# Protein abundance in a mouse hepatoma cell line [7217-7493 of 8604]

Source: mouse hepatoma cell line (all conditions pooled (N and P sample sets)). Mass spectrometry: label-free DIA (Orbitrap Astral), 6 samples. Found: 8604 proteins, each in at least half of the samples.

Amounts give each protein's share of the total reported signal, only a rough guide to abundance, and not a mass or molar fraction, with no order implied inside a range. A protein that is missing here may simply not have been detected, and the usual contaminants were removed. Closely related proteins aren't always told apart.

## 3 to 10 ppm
4933427D14Rik RIKEN cDNA 4933427D14 gene [A0A0R4J1C3]
A0A097PUD0 Anti-dectin-1 15E2 light chain
Abca9 ATP-binding cassette sub-family A member 9 [Q8K449]
Abcb4 Phosphatidylcholine translocator ABCB4 [P21440]
Adgrl1 Adhesion G protein-coupled receptor L1 [Q80TR1]
Adss1 Adenylosuccinate synthetase isozyme 1 [P28650]
Aen Apoptosis-enhancing nuclease [Q9CZI9]
Akap11 A kinase (PRKA) anchor protein 11 [E9Q777]
Akr1b10 Aldo-keto reductase family 1, member B10 (aldose reductase) [G5E895]
Alkbh8 tRNA (carboxymethyluridine(34)-5-O)-methyltransferase ALKBH8 [Q80Y20]
Amz2 Archaemetzincin-2 [Q400C8]
Ankrd10 Ankyrin repeat domain-containing protein 10 [Q99LW0]
Anxa9 Annexin A9 [Q9JHQ0]
Aox1 Aldehyde oxidase 1 [O54754]
Ap4b1 AP-4 complex subunit beta-1 [Q9WV76]
Arl13b ADP-ribosylation factor-like protein 13B [Q640N2]
Arv1 Protein ARV1 [Q9D0U9]
Atat1 Alpha-tubulin N-acetyltransferase 1 [Q8K341]
Atf4 Cyclic AMP-dependent transcription factor ATF-4 [Q06507]
Atg101 Autophagy-related protein 101 [Q9D8Z6]
Atg4c Cysteine protease ATG4C [Q811C2]
Atp1a3 Sodium/potassium-transporting ATPase subunit alpha-3 [Q6PIC6]
Atp6v1d V-type proton ATPase subunit D [P57746]
Atrip ATR-interacting protein [Q8BMG1]
Atxn3 Ataxin-3 [Q9CVD2]
Avpi1 Arginine vasopressin-induced protein 1 [Q9D7H4]
B4galt6 Beta-1,4-galactosyltransferase 6 [Q9WVK5]
B9d2 B9 domain-containing protein 2 [Q3UK10]
Bltp3b Bridge-like lipid transfer protein family member 3B [A2RSJ4]
Brpf3 Bromodomain and PHD finger-containing protein 3 [B2KF05]
Camkk2 Calcium/calmodulin-dependent protein kinase kinase 2 [Q8C078]
Card10 Caspase recruitment domain-containing protein 10 [P58660]
Card6 Caspase recruitment domain family, member 6 [E9PWH2]
Casp8ap2 CASP8-associated protein 2 [Q9WUF3]
Ccdc136 Coiled-coil domain-containing protein 136 [Q3TVA9]
Ccdc77 Coiled-coil domain-containing protein 77 [Q9CZH8]
Cenpi Centromere protein I [Q8K1K4]
Cep250 Centrosome-associated protein CEP250 [Q60952]
Cep97 Centrosomal protein of 97 kDa [Q9CZ62]
Cetn2 Centrin-2 [Q9R1K9]
Cfap418 Cilia- and flagella-associated protein 418 [Q3UJP5]
Chfr E3 ubiquitin-protein ligase CHFR [Q810L3]
Chpt1 Cholinephosphotransferase 1 [Q8C025]
Chst15 Carbohydrate sulfotransferase 15 [Q91XQ5]
Chst8 Carbohydrate sulfotransferase 8 [Q8BQ86]
Ckap2l Cytoskeleton-associated protein 2-like [Q7TS74]
Clspn Claspin [Q80YR7]
Cmtr2 Cap-specific mRNA (nucleoside-2'-O-)-methyltransferase 2 [Q8BWQ4]
Cnksr3 Connector enhancer of kinase suppressor of ras 3 [Q8BMA3]
Colec12 Collectin-12 [Q8K4Q8]
Cpne2 Copine-2 [P59108]
Crebrf CREB3 regulatory factor [Q8CDG5]
Crtc1 CREB-regulated transcription coactivator 1 [Q68ED7]
Csf1r Macrophage colony-stimulating factor 1 receptor [P09581]
Csn3 Kappa-casein [P06796]
Cspp1 Centrosome and spindle pole associated protein 1 [B2RX88]
Cttnbp2 Cortactin-binding protein 2 [B9EJA2]
Dcaf17 DDB1- and CUL4-associated factor 17 [Q3TUL7]
Dennd1a DENN domain-containing protein 1A [Q8K382]
Dhdds Dehydrodolichyl diphosphate synthase complex subunit Dhdds [Q99KU1]
Dhps Deoxyhypusine synthase [Q3TXU5]
Dnaaf2 Protein kintoun [Q8BPI1]
Dnajc18 DnaJ homolog subfamily C member 18 [Q9CZJ9]
Dnajc28 DnaJ homolog subfamily C member 28 [Q8VCE1]
Dnase1l1 Deoxyribonuclease-1-like 1 [Q9D7J6]
Dpp8 Dipeptidyl peptidase 8 [Q80YA7]
Dtd2 D-aminoacyl-tRNA deacylase 2 [Q8BHA3]
Dusp22 Dual specificity protein phosphatase 22 [Q99N11]
Dusp28 Dual specificity phosphatase 28 [Q8BTR5]
Dync2i1 Cytoplasmic dynein 2 intermediate chain 1 [Q8C761]
E2f8 Transcription factor E2F8 [Q58FA4]
Eaf1 ELL-associated factor 1 [Q9D4C5]
Edrf1 Erythroid differentiation-related factor 1 [Q6GQV7]
Ehhadh Peroxisomal bifunctional enzyme [Q9DBM2]
Eno2 Gamma-enolase [P17183]
Espl1 Separin [P60330]
Etv3 ETS translocation variant 3 [Q8R4Z4]
Exoc6 Exocyst complex component 6 [Q8R313]
Fam210b Protein FAM210B, mitochondrial [Q9D8B6]
Fbxo11 F-box only protein 11 [Q7TPD1]
Fbxo46 F-box only protein 46 [Q8BG80]
Fchsd1 F-BAR and double SH3 domains protein 1 [Q6PFY1]
Fem1c Protein fem-1 homolog C [Q8CEF1]
Fgfbp1 Fibroblast growth factor-binding protein 1 [O70514]
Fignl1 Fidgetin-like protein 1 [Q8BPY9]
Fzd1 Frizzled-1 [O70421]
Gan Gigaxonin [Q8CA72]
Gcnt2 Glucosaminyl (N-acetyl) transferase 2, I-branching enzyme [Q7TPQ8]
Gm7072 Predicted gene 7072 [A0A3B2WCF4]
Gng2 Guanine nucleotide-binding protein G(I)/G(S)/G(O) subunit gamma-2 [P63213]
Gpr180 Integral membrane protein GPR180 [Q8BPS4]
Gpsm1 G-protein-signaling modulator 1 [Q6IR34]
Gramd1a Protein Aster-A [Q8VEF1]
Grip1 Glutamate receptor-interacting protein 1 [Q925T6]
Grtp1 Growth hormone-regulated TBC protein 1 [Q9D3N8]
Haspin Serine/threonine-protein kinase haspin [Q9Z0R0]
Haus2 HAUS augmin-like complex subunit 2 [Q9CQS9]
Haus4 HAUS augmin-like complex subunit 4 [Q8BFT2]
Hbegf Proheparin-binding EGF-like growth factor [Q06186]
Hgfac Hepatocyte growth factor activator serine protease [Q9R098]
Hmgxb3 HMG box domain containing 3 [G3X9M3]
Ift140 Intraflagellar transport protein 140 homolog [E9PY46]
Ift20 Intraflagellar transport protein 20 homolog [Q61025]
Ift81 Intraflagellar transport protein 81 homolog [O35594]
Ipmk Inositol polyphosphate multikinase [Q7TT16]
Ipp Actin-binding protein IPP [P28575]
Itga1 Integrin alpha-1 [Q3V3R4]
Jarid2 Protein Jumonji [Q62315]
Kctd20 BTB/POZ domain-containing protein KCTD20 [Q8CDD8]
Klf7 Krueppel-like factor 7 [Q99JB0]
Klhl24 Kelch-like protein 24 [Q8BRG6]
Kmt5a N-lysine methyltransferase KMT5A [Q2YDW7]
Knl1 Outer kinetochore KNL1 complex subunit KNL1 [Q66JQ7]
Kynu Kynureninase [Q9CXF0]
Lacc1 Purine nucleoside phosphorylase LACC1 [Q8BZT9]
Ldb3 LIM domain-binding protein 3 [Q9JKS4]
Ldlrad3 Low-density lipoprotein receptor class A domain-containing protein 3 [A2AR95]
Lect2 Leukocyte cell-derived chemotaxin-2 [O88803]
Lmbrd1 Lysosomal cobalamin transport escort protein LMBD1 [Q8K0B2]
Lpin1 Phosphatidate phosphatase LPIN1 [Q91ZP3]
Lratd2 LRAT domain containing 1 [D3YXJ5]
Lrrc8d Volume-regulated anion channel subunit LRRC8D [Q8BGR2]
Lrrk1 Leucine-rich repeat serine/threonine-protein kinase 1 [Q3UHC2]
Ly6d Lymphocyte antigen 6D [P35459]
Lysmd1 LysM and putative peptidoglycan-binding domain-containing protein 1 [Q9D0E3]
Lztfl1 Leucine zipper transcription factor-like protein 1 [Q9JHQ5]
Maged2 MAGE domain-containing protein [Q3TFU3]
Map2k6 Dual specificity mitogen-activated protein kinase kinase 6 [P70236]
Marveld2 MARVEL domain-containing protein 2 [Q3UZP0]
Mast4 Microtubule-associated serine/threonine-protein kinase 4 [Q811L6]
Mbnl1 Muscleblind-like protein 1 [Q9JKP5]
Mdm1 Nuclear protein MDM1 [Q9D067]
Med28 Mediator of RNA polymerase II transcription subunit 28 [Q920D3]
Melk Maternal embryonic leucine zipper kinase [Q61846]
Mettl25 Probable methyltransferase-like protein 25 [Q6NXH8]
Mfsd14a Hippocampus abundant transcript 1 protein [P70187]
Mis18bp1 Mis18-binding protein 1 [Q80WQ8]
Msmo1 Methylsterol monooxygenase 1 [Q9CRA4]
Mtrfr Mitochondrial translation release factor in rescue [Q80VP5]
Muc13 Mucin-13 [P19467]
Myc Myc proto-oncogene protein [P01108]
Myo5b Unconventional myosin-Vb [P21271]
Myo9a Unconventional myosin-IXa [Q8C170]
Narf Nuclear prelamin A recognition factor [Q9CYQ7]
Nav2 Neuron navigator 2 [E9Q842]
Ncoa1 Nuclear receptor coactivator 1 [P70365]
Neil3 Endonuclease 8-like 3 [Q8K203]
Nek1 Serine/threonine-protein kinase Nek1 [P51954]
Nfatc3 Nuclear factor of activated T-cells, cytoplasmic 3 [P97305]
Nipa2 Magnesium transporter NIPA2 [Q9JJC8]
Nuf2 Kinetochore protein Nuf2 [Q99P69]
Ormdl1 ORM1-like protein 1 [Q921I0]
Pacs2 Phosphofurin acidic cluster sorting protein 2 [Q3V3Q7]
Pfn2 Profilin-2 [Q9JJV2]
Phykpl 5-phosphohydroxy-L-lysine phospho-lyase [Q8R1K4]
Pibf1 Progesterone immunomodulatory binding factor 1 [E9Q6K3]
Plekha2 Pleckstrin homology domain-containing family A member 2 [Q9ERS5]
Plekha3 Pleckstrin homology domain-containing family A member 3 [Q9ERS4]
Plekhg2 Pleckstrin homology domain-containing family G member 2 [Q6KAU7]
Plekhj1 Pleckstrin homology domain-containing family J member 1 [Q9D240]
Pllp Plasmolipin [Q9DCU2]
Plscr2 Phospholipid scramblase 2 [Q9DCW2]
Pmvk Phosphomevalonate kinase [Q9D1G2]
Poli DNA polymerase iota [Q6R3M4]
Pot1b Protection of telomeres protein 1 [H7BX60]
Ppp1r3f Protein phosphatase 1 regulatory subunit 3F [Q9JIG4]
Prkacb cAMP-dependent protein kinase catalytic subunit beta [P68181]
Prmt9 Protein arginine N-methyltransferase 9 [Q3U3W5]
Ptpn5 Tyrosine-protein phosphatase non-receptor type 5 [P54830]
Ptrhd1 Putative peptidyl-tRNA hydrolase PTRHD1 [D3Z4S3]
Pts 6-pyruvoyl tetrahydrobiopterin synthase [Q9R1Z7]
Pxmp4 Peroxisomal membrane protein 4 [Q9JJW0]
Pyroxd1 Pyridine nucleotide-disulfide oxidoreductase domain-containing protein 1 [Q3TMV7]
R3hdm4 R3H domain-containing protein 4 [Q4VBF2]
Rab28 Ras-related protein Rab-28 [Q99KL7]
Radx RPA-related protein RADX [Q8C779]
Rassf5 Ras association domain-containing protein 5 [Q5EBH1]
Rassf9 Ras association domain-containing protein 9 [Q8K342]
Rbm41 RNA-binding protein 41 [Q8JZV4]
Rchy1 RING finger and CHY zinc finger domain-containing protein 1 [Q9CR50]
Rgmb Repulsive guidance molecule B [Q7TQ33]
Rhou Rho-related GTP-binding protein RhoU [Q9EQT3]
Rhox2h Reproductive homeobox 2H [K7N6P1]
Riok2 Serine/threonine-protein kinase RIO2 [Q9CQS5]
Rnasel 2-5A-dependent ribonuclease [Q05921]
Rnf111 E3 ubiquitin-protein ligase Arkadia [Q99ML9]
Rnf130 E3 ubiquitin-protein ligase RNF130 [Q8VEM1]
Rnf43 E3 ubiquitin-protein ligase RNF43 [Q5NCP0]
Rps6ka5 Ribosomal protein S6 kinase alpha-5 [Q8C050]
Rrm2b Ribonucleoside-diphosphate reductase subunit M2 B [Q6PEE3]
Rrn3 RNA polymerase I-specific transcription initiation factor RRN3 [B2RS91]
Rsad1 Radical S-adenosyl methionine domain-containing protein 1, mitochondrial [Q5SUV1]
Rxra Retinoic acid receptor RXR-alpha [P28700]
Rxylt1 Ribitol-5-phosphate xylosyltransferase 1 [Q8VDX6]
Scnm1 Sodium channel modifier 1 [Q8K136]
Sdhaf1 Succinate dehydrogenase assembly factor 1, mitochondrial [Q3U276]
Sema3f Semaphorin-3F [O88632]
Sgk1 Serine/threonine-protein kinase Sgk1 [Q9WVC6]
Sgo1 Shugoshin 1 [Q9CXH7]
Ska3 SKA complex subunit 3 [Q8C263]
Slc10a7 Sodium/bile acid cotransporter 7 [Q5PT53]
Slc16a10 Monocarboxylate transporter 10 [Q3U9N9]
Slc25a38 Mitochondrial glycine transporter [Q91XD8]
Slc39a11 Zinc transporter ZIP11 [Q8BWY7]
Slc5a6 Sodium-dependent multivitamin transporter [Q5U4D8]
Slx4 Structure-specific endonuclease subunit SLX4 [Q6P1D7]
Smim12 Small integral membrane protein 12 [Q78RX3]
Smyd3 Histone-lysine N-methyltransferase SMYD3 [Q9CWR2]
Snupn Snurportin-1 [Q80W37]
Snx14 Sorting nexin-14 [Q8BHY8]
Sp4 Transcription factor Sp4 [Q62445]
Sppl2b Signal peptide peptidase-like 2B [Q3TD49]
Spryd3 SPRY domain containing 3 [E9Q9B3]
Srebf2 Sterol regulatory element-binding protein 2 [Q3U1N2]
St6galnac4 Alpha-N-acetyl-neuraminyl-2,3-beta-galactosyl-1,3-N-acetyl-galactosaminide alpha-2,6-sialyltransferase [Q9R2B6]
Stk11 Serine/threonine-protein kinase STK11 [Q9WTK7]
Ston2 Stonin-2 [Q8BZ60]
Szrd1 SUZ RNA-binding domain-containing [Q6NXN1]
Taf1b TATA box-binding protein-associated factor RNA polymerase I subunit B [P97358]
Taf1c TATA box-binding protein-associated factor RNA polymerase I subunit C [Q6PDZ2]
Taf1d TATA box-binding protein-associated factor RNA polymerase I subunit D [Q9D4V4]
Tafazzin Tafazzin [Q91WF0]
Tbc1d24 TBC1 domain family member 24 [Q3UUG6]
Tbp TATA-box-binding protein [P29037]
Tcf12 Transcription factor 12 [Q61286]
Tcf3 Transcription factor E2-alpha [P15806]
Tcf4 Transcription factor 4 [Q60722]
Tcf7l2 Transcription factor 7 like 2, T cell specific, HMG box [E9QQ89]
Tfeb Transcription factor EB [Q9R210]
Tgif2 Homeobox protein TGIF2 [Q8C0Y1]
Thg1l Probable tRNA(His) guanylyltransferase [Q9CY52]
Tifa TRAF-interacting protein with FHA domain-containing protein A [Q793I8]
Tlnrd1 Talin rod domain-containing protein 1 [Q9ERE8]
Tlr2 Toll-like receptor 2 [Q9QUN7]
Tmem186 Transmembrane protein 186 [Q9CR76]
Tmem219 Insulin-like growth factor-binding protein 3 receptor [Q9D123]
Tmem242 Transmembrane protein 242 [Q8VCR3]
Tmem70 Transmembrane protein 70, mitochondrial [Q921N7]
Tmem98 Transmembrane protein 98 [Q91X86]
Tnfaip3 Tumor necrosis factor alpha-induced protein 3 [Q60769]
Tnks2 Poly [ADP-ribose] polymerase tankyrase-2 [Q3UES3]
Tonsl Tonsoku-like protein [Q6NZL6]
Tpk1 Thiamine pyrophosphokinase 1 [Q9R0M5]
Tppp Tubulin polymerization-promoting protein [Q7TQD2]
Traf5 TNF receptor-associated factor 5 [P70191]
Trafd1 TRAF-type zinc finger domain-containing protein 1 [Q3UDK1]
Trim26 Tripartite motif-containing protein 26 [Q99PN3]
Trit1 tRNA dimethylallyltransferase [Q80UN9]
Twf2 Twinfilin-2 [Q9Z0P5]
Ube2l6 Ubiquitin/ISG15-conjugating enzyme E2 L6 [Q9QZU9]
Ubtd2 Ubiquitin domain-containing protein 2 [Q6PGH0]
Usp28 Ubiquitin carboxyl-terminal hydrolase 28 [Q5I043]
Usp37 Ubiquitin carboxyl-terminal hydrolase 37 [Q8C0R0]
Usp38 Ubiquitin carboxyl-terminal hydrolase 38 [Q8BW70]
Usp54 Ubiquitin carboxyl-terminal hydrolase 54 [Q8BL06]
Uvssa UV-stimulated scaffold protein A [Q9D479]
Wasf1 Actin-binding protein WASF1 [Q8R5H6]
Wdr41 WD repeat-containing protein 41 [Q3UDP0]
Wdr45b WD repeat domain phosphoinositide-interacting protein 3 [Q9CR39]
Wnk3 Serine/threonine-protein kinase WNK3 [Q80XP9]
Wnt5a Protein Wnt-5a [P22725]
Xbp1 X-box-binding protein 1 [O35426]
Zbtb11 Zinc finger and BTB domain-containing protein 11 [G5E8B9]
Zc3h6 Zinc finger CCCH domain-containing protein 6 [Q8BYK8]
Zfp1001 Predicted gene 10130 [A0A571BEN2]
Zfp41 Zinc finger protein 41 [Q02526]
Zfp777 Zinc finger protein 777 [B9EKF4]
Zfp82 Zinc finger protein 82 [Q6P9Y7]
Zfp90 Zinc finger protein 90 [Q61967]
Zfpm1 Zinc finger protein ZFPM1 [O35615]
Znf22 Zinc finger protein 22 [Q9ERU3]
Znf260 Zinc finger protein 260 [Q62513]
Znf32 Zinc finger protein 32 [Q80V23]
Znf394 Zinc finger protein 394 [Q9Z1D9]
Znf513 Zinc finger protein 513 [Q6PD29]
Znf524 Zinc finger protein 524 [Q9D0B1]
Znf692 Zinc finger protein 692 [Q3U381]